Glucosamine 6-sulfate

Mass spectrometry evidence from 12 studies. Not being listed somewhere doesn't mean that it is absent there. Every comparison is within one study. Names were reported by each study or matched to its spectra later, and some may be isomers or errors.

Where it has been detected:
eggs (Aedes albopictus) — 1 study
whole animal (Caenorhabditis elegans) — 1 study
pancreas (Homo sapiens) — 1 study
intestinal lumen (Homo sapiens) — 1 study
stool (Homo sapiens) — 1 study
neutrophils (Homo sapiens) — 1 study
iPSC-derived neural progenitor cells (Homo sapiens) — 1 study
liver (Mus musculus) — 1 study
urine (Mus musculus with Anaerostipes sp.) — 1 study
urine (Mus musculus with Citrobacter portucalensis) — 1 study
hypothalamus neurons (Mus musculus) — 1 study
small intestine (Mus musculus) — 1 study
extensor digitorum longus muscle (Mus musculus) — 1 study
soleus muscle (Mus musculus) — 1 study
lung tumor-derived cell lines (Mus musculus) — 1 study

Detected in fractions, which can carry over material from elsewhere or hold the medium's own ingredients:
neural progenitor cells, culture medium (Homo sapiens) — 1 study